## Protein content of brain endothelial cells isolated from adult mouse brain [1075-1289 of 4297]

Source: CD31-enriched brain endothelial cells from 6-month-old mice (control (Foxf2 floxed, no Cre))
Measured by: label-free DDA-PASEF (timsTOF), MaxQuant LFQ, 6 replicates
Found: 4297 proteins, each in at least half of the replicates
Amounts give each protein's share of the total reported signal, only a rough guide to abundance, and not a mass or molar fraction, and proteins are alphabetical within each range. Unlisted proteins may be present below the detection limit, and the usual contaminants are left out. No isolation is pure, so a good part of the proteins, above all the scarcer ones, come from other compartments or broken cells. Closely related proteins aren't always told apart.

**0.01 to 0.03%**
Gene	Accession	Protein	Usual location
Aaas	P58742	Aladin	nucleus and nuclear pore complex
Abcc4	E9Q236	ATP-binding cassette sub-family C member 4	basolateral cell membrane and apical cell membrane
Abhd12	Q99LR1	Lysophosphatidylserine lipase ABHD12	endoplasmic reticulum and mitochondrion
Ablim1	Q8K4G5	Actin-binding LIM protein 1	cytoplasm and cytoskeleton
Ace	P09470	Angiotensin-converting enzyme	cell membrane and cytoplasm
Acss1	Q99NB1	Acetyl-coenzyme A synthetase 2-like, mitochondrial	mitochondrion
Adgrf5	G5E8Q8	Adhesion G protein-coupled receptor F5	cell membrane
Afap1l2	Q5DTU0	Actin filament-associated protein 1-like 2	cytoplasm
Agpat3	Q9D517	1-acyl-sn-glycerol-3-phosphate acyltransferase gamma	endoplasmic reticulum and nucleus
Agpat4	Q8K4X7	1-acyl-sn-glycerol-3-phosphate acyltransferase delta	endoplasmic reticulum
Ak2	Q9WTP6	Adenylate kinase 2, mitochondrial	mitochondrion
Akr7a2	Q8CG76	Aflatoxin B1 aldehyde reductase member 2	mitochondrion and Golgi
Anp32b	Q9EST5	Acidic leucine-rich nuclear phosphoprotein 32 family member B	nucleus
Aoc3	O70423	Amine oxidase [copper-containing] 3	cell membrane
Ap1m1	P35585	AP-1 complex subunit mu-1	Golgi and cytoplasmic vesicle
Api5	O35841	Apoptosis inhibitor 5	nucleus and cytoplasm
Apool	Q78IK4	MICOS complex subunit Mic27	mitochondrion
Arhgap27	A2AB59	Rho GTPase-activating protein 27	cytoplasm and membrane
Arl8a	Q8VEH3	ADP-ribosylation factor-like protein 8A	late endosome membrane and lysosome
Arpc2	Q9CVB6	Actin-related protein 2/3 complex subunit 2	cytoplasm and cytoskeleton
Asph	Q8BSY0	Aspartyl/asparaginyl beta-hydroxylase	endoplasmic reticulum and sarcoplasmic reticulum membrane
Atp6v0a1	Q9Z1G4	V-type proton ATPase 116 kDa subunit a 1	cytoplasmic vesicle and clathrin-coated vesicle membrane
Auh	Q9JLZ3	Methylglutaconyl-CoA hydratase, mitochondrial	mitochondrion
Basp1	Q91XV3	Brain acid soluble protein 1	cell membrane and cell projection
Bcat2	O35855	Branched-chain-amino-acid aminotransferase, mitochondrial	mitochondrion
Bckdha	P50136	2-oxoisovalerate dehydrogenase subunit alpha, mitochondrial	mitochondrion
Btf3	Q64152	Transcription factor BTF3	cytoplasm and nucleus
Btf3l4	Q9CQH7	Transcription factor BTF3 homolog 4	
Caprin1	Q60865	Caprin-1	cytoplasm and cytoplasmic ribonucleoprotein granule
Cbr2	P08074	Carbonyl reductase [NADPH] 2	mitochondrion
Cbx1	P83917	Chromobox protein homolog 1	nucleus
Chchd10	Q7TNL9	Coiled-coil-helix-coiled-coil-helix domain containing 10	
Chmp2a	Q9DB34	Charged multivesicular body protein 2a	late endosome membrane and cytoplasm
Chtop	Q9CY57	Chromatin target of PRMT1 protein	nucleus and nucleolus
Clic5	Q8BXK9	Chloride intracellular channel protein 5	Golgi and cytoplasm
Clint1	Q99KN9	Clathrin interactor 1	cytoplasm and perinuclear region
Cnot11	Q9CWN7	CCR4-NOT transcription complex subunit 11	cytoplasm and nucleus
Ctsc	P97821	Dipeptidyl peptidase 1	lysosome
Ctsz	Q9WUU7	Cathepsin Z	lysosome
Dbnl	Q62418	Drebrin-like protein	cytoplasm and cytoskeleton
Dcps	Q9DAR7	m7GpppX diphosphatase	cytoplasm and nucleus
Ddx17	Q501J6	Probable ATP-dependent RNA helicase DDX17	nucleus and nucleolus
Degs1	O09005	Sphingolipid delta(4)-desaturase DES1	mitochondrion and endoplasmic reticulum
Degs2	Q8R2F2	Sphingolipid delta(4)-desaturase/C4-monooxygenase DES2	endoplasmic reticulum
Des	P31001	Desmin	cytoplasm and myofibril
Dguok	Q9QX60	Deoxyguanosine kinase, mitochondrial	mitochondrion and cytoplasm
Dhx15	O35286	ATP-dependent RNA helicase DHX15	nucleus and nucleolus
Dnaja2	Q9QYJ0	DnaJ homolog subfamily A member 2	membrane
Dnajc3	Q91YW3	DnaJ homolog subfamily C member 3	endoplasmic reticulum
Dnajc5	P60904	DnaJ homolog subfamily C member 5	cytoplasm and cytosol
Dnpep	Q9Z2W0	Aspartyl aminopeptidase	cytoplasm
Dock9	Q8BIK4	Dedicator of cytokinesis protein 9	endomembrane system
Dpysl3	Q62188	Dihydropyrimidinase-related protein 3	cytoplasm and cell projection
Dynlrb1	P62627	Dynein light chain roadblock-type 1	cytoplasm and cytoskeleton
Eftud2	O08810	116 kDa U5 small nuclear ribonucleoprotein component	nucleus
Eif2s1	Q6ZWX6	Eukaryotic translation initiation factor 2 subunit 1	cytoplasm and stress granule
Eif4a1	P60843	Eukaryotic initiation factor 4A-I	cytoplasm and perinuclear region
Eif4b	Q8BGD9	Eukaryotic translation initiation factor 4B	
Elob	P62869	Elongin-B	nucleus
Emc1	Q8C7X2	ER membrane protein complex subunit 1	endoplasmic reticulum
Eml2	Q7TNG5	Echinoderm microtubule-associated protein-like 2	cytoplasm and cytoskeleton
Fabp3	P11404	Fatty acid-binding protein, heart	cytoplasm
Fahd2a	Q3TC72	Oxaloacetate tautomerase Fahd2a, mitochondrial	mitochondrion
Fubp1	Q91WJ8	Far upstream element-binding protein 1	nucleus
Galk1	Q9R0N0	Galactokinase	
Glrx3	Q9CQM9	Glutaredoxin-3	cytoplasm and cytosol
Gna13	P27601	Guanine nucleotide-binding protein subunit alpha-13	membrane and melanosome
Gnai3	Q9DC51	Guanine nucleotide-binding protein G(i) subunit alpha-3	cytoplasm and cell membrane
Gstm5	P48774	Glutathione S-transferase Mu 5	cytoplasm
Gys1	Q9Z1E4	Glycogen [starch] synthase, muscle	
Hdlbp	Q8VDJ3	Vigilin	cytoplasm and nucleus
Herc4	Q6PAV2	Probable E3 ubiquitin-protein ligase HERC4	cytoplasm and cytosol
Hm13	Q9D8V0	Signal peptide peptidase	endoplasmic reticulum and membrane
Hmga1	P17095	High mobility group protein HMG-I/HMG-Y	nucleus and chromosome
Hmgcs2	P54869	Hydroxymethylglutaryl-CoA synthase, mitochondrial	mitochondrion
Hmox2	O70252	Heme oxygenase 2	microsome membrane and endoplasmic reticulum
Hnrnph2	P70333	Heterogeneous nuclear ribonucleoprotein H2	nucleus and nucleoplasm
Hsd17b8	P50171	(3R)-3-hydroxyacyl-CoA dehydrogenase	mitochondrion
Ilvbl	Q8BU33	2-hydroxyacyl-CoA lyase 2	endoplasmic reticulum
Impa1	O55023	Inositol monophosphatase 1	cytoplasm
Itga7	Q61738	Integrin alpha-7	membrane
Itpa	Q9D892	Inosine triphosphate pyrophosphatase	cytoplasm
Jcad	Q5DTX6	Junctional cadherin 5-associated protein	cell junction and adherens junction
Kars1	Q99MN1	Lysine--tRNA ligase	cytoplasm and cytosol
Khdrbs1	Q60749	KH domain-containing, RNA-binding, signal transduction-associated protein 1	nucleus and cytoplasm
Lamc1	P02468	Laminin subunit gamma-1	secreted and extracellular space
Lars1	Q8BMJ2	Leucine--tRNA ligase, cytoplasmic	cytoplasm
Lims1	Q99JW4	LIM and senescent cell antigen-like-containing domain protein 1	cell junction and focal adhesion
Lmo7	E9PYF4	LIM domain only 7	
Lpcat3	Q91V01	Lysophospholipid acyltransferase 5	endoplasmic reticulum
Lrp1	Q91ZX7	Prolow-density lipoprotein receptor-related protein 1	cell membrane and membrane
Lrpap1	P55302	Alpha-2-macroglobulin receptor-associated protein	rough endoplasmic reticulum lumen and endoplasmic reticulum
Luc7l3	Q5SUF2	Luc7-like protein 3	nucleus
Mapk1	P63085	Mitogen-activated protein kinase 1	cytoplasm and cytoskeleton
Mecr	Q9DCS3	Enoyl-[acyl-carrier-protein] reductase, mitochondrial	mitochondrion
Mia2	Q91ZV0	Melanoma inhibitory activity protein 2	endoplasmic reticulum
Micos10	Q7TNS2	MICOS complex subunit Mic10	mitochondrion
Mog	Q61885	Myelin-oligodendrocyte glycoprotein	membrane
Mpdu1	Q9R0Q9	Mannose-P-dolichol utilization defect 1 protein	membrane
Mpst	Q99J99	3-mercaptopyruvate sulfurtransferase	cytoplasm and mitochondrion
mt-Nd2	P03893	NADH-ubiquinone oxidoreductase chain 2	mitochondrion
Mt1	P02802	Metallothionein-1	
Mthfd1	Q922D8	C-1-tetrahydrofolate synthase, cytoplasmic	cytoplasm
Mtx2	O88441	Metaxin-2	mitochondrion
Mycbp	Q9EQS3	c-Myc-binding protein	cytoplasm and nucleus
Mydgf	Q9CPT4	Myeloid-derived growth factor	secreted and endoplasmic reticulum
Myef2	Q8C854	Myelin expression factor 2	nucleus
Nars1	Q8BP47	Asparagine--tRNA ligase, cytoplasmic	cytoplasm
Nceh1	Q8BLF1	Neutral cholesterol ester hydrolase 1	cell membrane and microsome
Nckap1	P28660	Nck-associated protein 1	cell membrane and cell projection
Ndufb2	Q9CPU2	NADH dehydrogenase [ubiquinone] 1 beta subcomplex subunit 2, mitochondrial	mitochondrion
Nid1	P10493	Nidogen-1	secreted and extracellular space
Nipsnap1	O55125	Protein NipSnap homolog 1	mitochondrion
Nsf	P46460	Vesicle-fusing ATPase	cytoplasm
Nudc	O35685	Nuclear migration protein nudC	cytoplasm and cytoskeleton
Nup35	Q8R4R6	Nucleoporin NUP35	nucleus and nuclear pore complex
Ociad2	Q9D8W7	OCIA domain-containing protein 2	endosome and mitochondrion
Ogdhl	E9Q7L0	2-oxoglutarate dehydrogenase-like, mitochondrial	
Ostf1	Q62422	Osteoclast-stimulating factor 1	cytoplasm
Otub1	Q7TQI3	Ubiquitin thioesterase OTUB1	cytoplasm
Pa2g4	P50580	Proliferation-associated protein 2G4	cytoplasm and nucleus
Pacsin2	Q9WVE8	Protein kinase C and casein kinase substrate in neurons protein 2	cytoplasm and cytoskeleton
Pafah1b1	P63005	Platelet-activating factor acetylhydrolase IB subunit beta	cytoplasm and cytoskeleton
Palmd	Q9JHU2	Palmdelphin	cytoplasm and cell projection
Parva	Q9EPC1	Alpha-parvin	cell junction and focal adhesion
Pdap1	Q3UHX2	28 kDa heat- and acid-stable phosphoprotein	
Pdcd6ip	Q9WU78	Programmed cell death 6-interacting protein	cytoplasm and cytosol
Pfkm	P47857	ATP-dependent 6-phosphofructokinase, muscle type	cytoplasm and cell projection
Phpt1	Q9DAK9	14 kDa phosphohistidine phosphatase	cytoplasm
Pip4k2b	Q80XI4	Phosphatidylinositol 5-phosphate 4-kinase type-2 beta	endoplasmic reticulum and cell membrane
Plin3	Q9DBG5	Perilipin-3	lipid droplet and endosome membrane
Pllp	Q9DCU2	Plasmolipin	membrane and cell membrane
Ppa1	Q9D819	Inorganic pyrophosphatase	cytoplasm
Ppa2	Q91VM9	Inorganic pyrophosphatase 2, mitochondrial	mitochondrion
Ppbp	Q9EQI5	Chemokine subfamily B Cys-X-Cys	
Ppid	Q9CR16	Peptidyl-prolyl cis-trans isomerase D	cytoplasm and nucleus
Ppm1f	Q8CGA0	Protein phosphatase 1F	
Ppp1r12a	Q9DBR7	Protein phosphatase 1 regulatory subunit 12A	cytoplasm and cytoskeleton
Ppp1r2	Q9DCL8	Protein phosphatase inhibitor 2	
Ppp1r21	Q3TDD9	Protein phosphatase 1 regulatory subunit 21	early endosome
Prkar2a	P12367	cAMP-dependent protein kinase type II-alpha regulatory subunit	cytoplasm and cell membrane
Prr14	Q7TPN9	Proline-rich protein 14	chromosome and nucleus
Psmb2	Q9R1P3	Proteasome subunit beta type-2	cytoplasm and nucleus
Psmb7	P70195	Proteasome subunit beta type-7	cytoplasm and nucleus
Psmc1	P62192	26S proteasome regulatory subunit 4	cytoplasm and nucleus
Psmc2	P46471	26S proteasome regulatory subunit 7	cytoplasm
Psmc3	O88685	26S proteasome regulatory subunit 6A	cytoplasm and nucleus
Psmc5	P62196	26S proteasome regulatory subunit 8	cytoplasm and nucleus
Psmd12	Q9D8W5	26S proteasome non-ATPase regulatory subunit 12	
Psmd5	Q8BJY1	26S proteasome non-ATPase regulatory subunit 5	
Psmd7	P26516	26S proteasome non-ATPase regulatory subunit 7	
Psme2	P97372	Proteasome activator complex subunit 2	
Puf60	Q3UEB3	Poly(U)-binding-splicing factor PUF60	nucleus
Pycr2	Q922Q4	Pyrroline-5-carboxylate reductase 2	cytoplasm and mitochondrion
Rab35	Q6PHN9	Ras-related protein Rab-35	cell membrane and membrane
Rad23b	P54728	UV excision repair protein RAD23 homolog B	nucleus and cytoplasm
Rala	P63321	Ras-related protein Ral-A	cell membrane and cleavage furrow
Rbbp9	O88851	Serine hydrolase RBBP9	
Rhot1	Q8BG51	Mitochondrial Rho GTPase 1	mitochondrion
Rmdn1	Q9DCV4	Regulator of microtubule dynamics protein 1	cytoplasm and cytoskeleton
Rpl34	Q9D1R9	Large ribosomal subunit protein eL34	cytoplasm and cytosol
Rpl35a	O55142	Large ribosomal subunit protein eL33	cytoplasm
Rpl38	Q9JJI8	Large ribosomal subunit protein eL38	cytoplasm
S100a10	P08207	Protein S100-A10	
S100a11	P50543	Protein S100-A11	cytoplasm and nucleus
S100b	P50114	Protein S100-B	cytoplasm and nucleus
Sacm1l	Q9EP69	Phosphatidylinositol-3-phosphatase SAC1	endoplasmic reticulum and Golgi
Safb	D3YXK2	Scaffold attachment factor B1	nucleus
Samhd1	Q60710	Deoxynucleoside triphosphate triphosphohydrolase SAMHD1	nucleus and chromosome
Scrn2	Q8VCA8	Secernin-2	
Sec61a1	P61620	Protein transport protein Sec61 subunit alpha isoform 1	endoplasmic reticulum
Septin10	Q8C650	Septin-10	cytoplasm and cytoskeleton
Serpinb9	O08797	Leukocyte elastase inhibitor	
Sf3b3	Q921M3	Splicing factor 3B subunit 3	nucleus
Sgta	Q8BJU0	Small glutamine-rich tetratricopeptide repeat-containing protein alpha	cytoplasm and nucleus
Shroom2	A2ALU4	Protein Shroom2	apical cell membrane and cell junction
Sirt2	Q8VDQ8	NAD-dependent protein deacetylase sirtuin-2	nucleus and cytoplasm
Slc25a22	Q9D6M3	Mitochondrial glutamate carrier 1	mitochondrion
Slc4a4	O88343	Electrogenic sodium bicarbonate cotransporter 1	basolateral cell membrane and cell membrane
Slc6a1	P31648	Sodium- and chloride-dependent GABA transporter 1	cell membrane and presynapse
Slc7a1	Q09143	High affinity cationic amino acid transporter 1	cell membrane
Slk	O54988	STE20-like serine/threonine-protein kinase	cytoplasm
Slmap	Q3URD3	Sarcolemmal membrane-associated protein	cell membrane and sarcolemma
Smc1a	Q9CU62	Structural maintenance of chromosomes protein 1A	nucleus and chromosome
Snap23	O09044	Synaptosomal-associated protein 23	cell membrane and synapse
Snrnp200	Q6P4T2	U5 small nuclear ribonucleoprotein 200 kDa helicase	nucleus
Snrpa	Q62189	U1 small nuclear ribonucleoprotein A	nucleus
Snrpa1	P57784	U2 small nuclear ribonucleoprotein A'	nucleus
Snrpd1	P62315	Small nuclear ribonucleoprotein Sm D1	cytoplasm and cytosol
Snx5	Q9D8U8	Sorting nexin-5	endosome and early endosome
Sos2	Q02384	Son of sevenless homolog 2	
Sparcl1	P70663	SPARC-like protein 1	secreted and extracellular space
Srprb	P47758	Signal recognition particle receptor subunit beta	endoplasmic reticulum
Srrm2	Q8BTI8	Serine/arginine repetitive matrix protein 2	nucleus
Ssb	P32067	Lupus La protein homolog	nucleus
Stt3a	P46978	Dolichyl-diphosphooligosaccharide--protein glycosyltransferase subunit STT3A	endoplasmic reticulum
Stx1b	P61264	Syntaxin-1B	membrane
Suox	Q8R086	Sulfite oxidase, mitochondrial	mitochondrion
Syncrip	Q7TMK9	Heterogeneous nuclear ribonucleoprotein Q	nucleus and nucleoplasm
Tfam	P40630	Transcription factor A, mitochondrial	mitochondrion and nucleus
Tial1	P70318	Nucleolysin TIAR	nucleus and cytoplasm
Tmco1	Q921L3	Calcium load-activated calcium channel	endoplasmic reticulum and Golgi
Tmem43	Q9DBS1	Transmembrane protein 43	endoplasmic reticulum and nucleus
Tmt1a	Q8C6B0	Methyltransferase like 7A1	
Tomm40	Q9QYA2	Mitochondrial import receptor subunit TOM40 homolog	mitochondrion
Trim25	Q61510	E3 ubiquitin/ISG15 ligase TRIM25	cytoplasm and stress granule
Txndc12	Q9CQU0	Thioredoxin domain-containing protein 12	endoplasmic reticulum
Txndc17	Q9CQM5	Thioredoxin domain-containing protein 17	cytoplasm
Ube2v1	Q9CZY3	Ubiquitin-conjugating enzyme E2 variant 1	nucleus
Ugt8	Q64676	2-hydroxyacylsphingosine 1-beta-galactosyltransferase	membrane and endoplasmic reticulum
Uso1	Q9Z1Z0	General vesicular transport factor p115	cytoplasm and cytosol
Vps29	Q9QZ88	Vacuolar protein sorting-associated protein 29	cytoplasm and membrane
Vps33b	P59016	Vacuolar protein sorting-associated protein 33B	late endosome membrane and lysosome
Wars1	P32921	Tryptophan--tRNA ligase, cytoplasmic	cytoplasm
Xpo7	Q9EPK7	Exportin-7	cytoplasm and nucleus